# Blood plasma proteome of patients with systemic lupus erythematosus

Plasma was collected in EDTA tubes from people with systemic lupus erythematosus, an autoimmune disease driven by autoantibodies, immune complexes and complement consumption. Patients were chosen from a larger cohort to represent extremes of either clinical disease activity, scored by the SLEDAI index, or complement activation, measured as C3dg, a breakdown fragment of complement C3. The plasma was digested without depletion of abundant proteins and analysed by a very short, high-throughput label-free LC-MS/MS method.

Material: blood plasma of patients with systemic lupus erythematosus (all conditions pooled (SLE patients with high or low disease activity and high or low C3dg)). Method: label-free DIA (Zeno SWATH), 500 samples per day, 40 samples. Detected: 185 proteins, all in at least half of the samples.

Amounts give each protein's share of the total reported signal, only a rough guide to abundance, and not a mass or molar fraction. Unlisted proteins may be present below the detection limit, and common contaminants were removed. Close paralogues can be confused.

gene_name	protein_name	amount (%)	found_in
ALB	Albumin	16	40/40
IGHG3	Immunoglobulin heavy constant gamma 3	8.2	40/40
IGHG1	Immunoglobulin heavy constant gamma 1	6.1	40/40
APOA1	Apolipoprotein A-I	4.8	40/40
SERPINA1	Alpha-1-antitrypsin	4.4	40/40
FGB	Fibrinogen beta chain	3.5	40/40
A2M	Alpha-2-macroglobulin	3.1	40/40
TF	Serotransferrin	2.9	40/40
IGHG2	Immunoglobulin heavy constant gamma 2	2.6	40/40
IGLC2/IGLC3	Immunoglobulin lambda constant 2	2.6	40/40
HPX	Hemopexin	2	40/40
FGG	Fibrinogen gamma chain	2	40/40
C3	Complement C3	1.9	40/40
APOA2	Apolipoprotein A-II	1.9	40/40
IGHM	Immunoglobulin heavy constant mu	1.9	40/40
SERPINA3	Alpha-1-antichymotrypsin	1.8	40/40
HP	Haptoglobin	1.8	40/40
IGHA1	Immunoglobulin heavy constant alpha 1	1.6	40/40
FGA	Fibrinogen alpha chain	1.6	40/40
IGLL5	Immunoglobulin lambda-like polypeptide 5	1.2	40/40
IGKC	Immunoglobulin kappa constant	1.2	40/40
IGHV3-72	Immunoglobulin heavy variable 3-72	1.1	40/40
GC	Vitamin D-binding protein	0.99	40/40
APOA4	Apolipoprotein A-IV	0.91	40/40
AHSG	Alpha-2-HS-glycoprotein	0.9	40/40
TTR	Transthyretin	0.84	40/40
ORM1	Alpha-1-acid glycoprotein 1	0.81	40/40
A1BG	Alpha-1B-glycoprotein	0.79	40/40
APOB	Apolipoprotein B-100	0.7	40/40
SERPING1	Plasma protease C1 inhibitor	0.62	40/40
IGKV3D-11/IGKV3-11	Immunoglobulin kappa variable 3D-11	0.6	40/40
SERPINC1	Antithrombin-III	0.58	40/40
PLG	Plasminogen	0.56	40/40
ITIH4	Inter-alpha-trypsin inhibitor heavy chain H4	0.54	40/40
IGKV3-20	Immunoglobulin kappa variable 3-20	0.54	40/40
KNG1	Kininogen-1	0.51	40/40
IGHV4-61/IGHV4-39/IGHV4-59/…	Immunoglobulin heavy variable 4-61	0.47	40/40
VTN	Vitronectin	0.44	40/40
ITIH2	Inter-alpha-trypsin inhibitor heavy chain H2	0.41	40/40
IGHV3-7	Immunoglobulin heavy variable 3-7	0.39	40/40
C4A	Complement C4-A	0.37	40/40
APOC2	Apolipoprotein C-II	0.37	40/40
APOC1	Apolipoprotein C-I	0.37	40/40
SERPIND1	Heparin cofactor 2	0.37	40/40
IGHG4	Immunoglobulin heavy constant gamma 4	0.36	40/40
CP	Ceruloplasmin	0.35	40/40
APOE	Apolipoprotein E	0.31	40/40
IGHV3-30/IGHV3-30-5	Immunoglobulin heavy variable 3-30	0.3	40/40
ITIH1	Inter-alpha-trypsin inhibitor heavy chain H1	0.3	40/40
FN1	Fibronectin	0.29	40/40
AMBP	Protein AMBP	0.28	40/40
APOH	Beta-2-glycoprotein 1	0.26	40/40
CLU	Clusterin	0.26	40/40
IGHV1-2	Immunoglobulin heavy variable 1-2	0.26	40/40
CFB	Complement factor B	0.25	40/40
HBA1	Hemoglobin subunit alpha	0.24	40/40
APOM	Apolipoprotein M	0.24	40/40
F2	Prothrombin	0.24	40/40
LRG1	Leucine-rich alpha-2-glycoprotein	0.23	40/40
CFH	Complement factor H	0.23	40/40
C4BPA	C4b-binding protein alpha chain	0.22	40/40
APOC3	Apolipoprotein C-III	0.19	40/40
IGKV2-28/IGKV2-40/IGKV2D-40/…	Immunoglobulin kappa variable 2-28	0.18	40/40
IGLV7-43	Immunoglobulin lambda variable 7-43	0.18	40/40
PON1	Serum paraoxonase/arylesterase 1	0.18	40/40
AFM	Afamin	0.17	40/40
ORM2	Alpha-1-acid glycoprotein 2	0.17	40/40
SERPINF2	Alpha-2-antiplasmin	0.17	40/40
SAA4	Serum amyloid A-4 protein	0.17	40/40
IGKV1-5	Immunoglobulin kappa variable 1-5	0.16	40/40
C1QC	Complement C1q subcomponent subunit C	0.16	40/40
C5	Complement C5	0.15	40/40
IGLV1-47	Immunoglobulin lambda variable 1-47	0.15	40/40
APOD	Apolipoprotein D	0.14	40/40
GSN	Gelsolin	0.14	40/40
IGKV1-39/IGKV1D-39	Immunoglobulin kappa variable 1-39	0.14	40/40
F12	Coagulation factor XII	0.13	40/40
A0A0G2JRQ6	Ig-like domain-containing protein	0.13	40/40
JCHAIN	Immunoglobulin J chain	0.13	40/40
HRG	Histidine-rich glycoprotein	0.12	40/40
PZP	Pregnancy zone protein	0.12	40/40
RBP4	Retinol-binding protein 4	0.12	40/40
CFI	Complement factor I	0.12	40/40
AGT	Angiotensinogen	0.12	40/40
C9	Complement component C9	0.11	40/40
C7	Complement component C7	0.11	40/40
AZGP1	Zinc-alpha-2-glycoprotein	0.11	40/40
TMC5	Transmembrane channel-like protein 5	0.1	40/40
LUM	Lumican	0.099	40/40
IGLV1-51	Immunoglobulin lambda variable 1-51	0.099	40/40
IGLV8-61	Immunoglobulin lambda variable 8-61	0.097	36/40
CD5L	CD5 antigen-like	0.092	40/40
SERPINA6	Corticosteroid-binding globulin	0.091	40/40
SERPINF1	Pigment epithelium-derived factor	0.089	40/40
C1S	Complement C1s subcomponent	0.087	40/40
IGLV3-27	Immunoglobulin lambda variable 3-27	0.085	40/40
KLKB1	Plasma kallikrein	0.082	40/40
PROS1	Vitamin K-dependent protein S	0.079	40/40
IGKV4-1	Immunoglobulin kappa variable 4-1	0.074	40/40
C6	Complement component C6	0.073	40/40
GPLD1	Phosphatidylinositol-glycan-specific phospholipase D	0.073	40/40
CPN2	Carboxypeptidase N subunit 2	0.072	40/40
APOL1	Apolipoprotein L1	0.07	40/40
F10	Coagulation factor X	0.069	40/40
IGHV3-49	Immunoglobulin heavy variable 3-49	0.068	40/40
IGHV1-3	Immunoglobulin heavy variable 1-3	0.064	40/40
FCN3	Ficolin-3	0.063	40/40
ACTB/ACTG1	Actin, cytoplasmic 1	0.063	40/40
C1QB	Complement C1q subcomponent subunit B	0.062	40/40
SERPINA4	Kallistatin	0.061	40/40
IGFALS	Insulin-like growth factor-binding protein complex acid labile subunit	0.061	40/40
CDC42BPA	Serine/threonine-protein kinase MRCK alpha	0.058	40/40
ITIH3	Inter-alpha-trypsin inhibitor heavy chain H3	0.056	40/40
IGLV3-10	Immunoglobulin lambda variable 3-10	0.056	40/40
GPX3	Glutathione peroxidase 3	0.053	40/40
C8A	Complement component C8 alpha chain	0.051	40/40
PGLYRP2	N-acetylmuramoyl-L-alanine amidase	0.049	40/40
C2	Complement C2	0.049	40/40
FETUB	Fetuin-B	0.048	40/40
IGHD	Immunoglobulin heavy constant delta	0.047	38/40
IGHV5-51	Immunoglobulin heavy variable 5-51	0.047	40/40
HPR	Haptoglobin-related protein	0.046	40/40
CFHR1	Complement factor H-related protein 1	0.046	40/40
FBLN1	Fibulin-1	0.046	40/40
C8B	Complement component C8 beta chain	0.045	40/40
ECM1	Extracellular matrix protein 1	0.045	40/40
SERPINA7	Thyroxine-binding globulin	0.045	40/40
IGLV3-19	Immunoglobulin lambda variable 3-19	0.045	40/40
C1R	Complement C1r subcomponent	0.043	40/40
LGALS3BP	Galectin-3-binding protein	0.041	40/40
LBP	Lipopolysaccharide-binding protein	0.04	40/40
PPBP	Platelet basic protein	0.038	40/40
IGHV1-69	Immunoglobulin heavy variable 1-69	0.037	40/40
F13B	Coagulation factor XIII B chain	0.037	40/40
ACACA	Acetyl-CoA carboxylase 1	0.036	40/40
C8G	Complement component C8 gamma chain	0.033	40/40
APCS	Serum amyloid P-component	0.031	40/40
IGLV2-18	Immunoglobulin lambda variable 2-18	0.031	40/40
TLN1	Talin-1	0.03	40/40
THBS1	Thrombospondin-1	0.028	40/40
SAA1	Serum amyloid A-1 protein	0.028	40/40
C4B	Complement C4-B	0.027	40/40
HABP2	Factor VII-activating protease	0.026	40/40
IGHV3-15	Immunoglobulin heavy variable 3-15	0.025	40/40
BTD	Biotinidase	0.025	40/40
PF4	Platelet factor 4	0.024	40/40
VWF	von Willebrand factor	0.024	40/40
F13A1	Coagulation factor XIII A chain	0.023	40/40
TUBB1	Tubulin beta-1 chain	0.023	26/40
ATRN	Attractin	0.023	40/40
WWOX	WW domain-containing oxidoreductase	0.021	40/40
ALDOA	Fructose-bisphosphate aldolase A	0.021	35/40
CLEC3B	Tetranectin	0.02	40/40
HBD	Hemoglobin subunit delta	0.02	39/40
SHBG	Sex hormone-binding globulin	0.02	40/40
APOC4	Apolipoprotein C-IV	0.019	39/40
MBL2	Mannose-binding protein C	0.019	35/40
ITGA2B	Integrin alpha-IIb	0.019	33/40
C1RL	Complement C1r subcomponent-like protein	0.018	40/40
CFHR2	Complement factor H-related protein 2	0.018	40/40
CNDP1	Beta-Ala-His dipeptidase	0.017	40/40
FERMT3	Fermitin family homolog 3	0.017	37/40
RPS6KC1	Ribosomal protein S6 kinase delta-1	0.017	40/40
F5	Coagulation factor V	0.016	40/40
F9	Coagulation factor IX	0.016	40/40
LPA	Apolipoprotein(a)	0.016	40/40
FLNA	Filamin-A	0.016	40/40
PIGR	Polymeric immunoglobulin receptor	0.016	31/40
CD14	Monocyte differentiation antigen CD14	0.015	40/40
VCL	Vinculin	0.015	38/40
CPN1	Carboxypeptidase N catalytic chain	0.013	40/40
ADIPOQ	Adiponectin	0.013	39/40
ILK	Scaffold protein ILK	0.013	33/40
ACTN1	Alpha-actinin-1	0.012	33/40
YWHAZ	14-3-3 protein zeta/delta	0.012	33/40
CRP	C-reactive protein	0.012	30/40
C4BPB	C4b-binding protein beta chain	0.011	38/40
LDHB	L-lactate dehydrogenase B chain	0.011	39/40
GAPDH	Glyceraldehyde-3-phosphate dehydrogenase	0.0098	34/40
IGLC7	Immunoglobulin lambda constant 7	0.0097	38/40
TUBA4A	Tubulin alpha-4A chain	0.0093	32/40
MYL6	Myosin light polypeptide 6	0.0086	30/40
RAP1B/RAP1A	Ras-related protein Rap-1b	0.0085	22/40
MYH9	Myosin-9	0.0085	32/40
TPM4	Tropomyosin alpha-4 chain	0.006	30/40

The list is dominated by classic high-abundance plasma proteins: albumin, immunoglobulin constant and variable regions, apolipoproteins, fibrinogen chains, transferrin and acute-phase serpins. Because abundant proteins were not depleted and the gradient was short, only about two hundred of the most plentiful plasma proteins are quantified. Low levels of hemoglobin beta and carbonic anhydrase 1 point to minor red-cell leakage.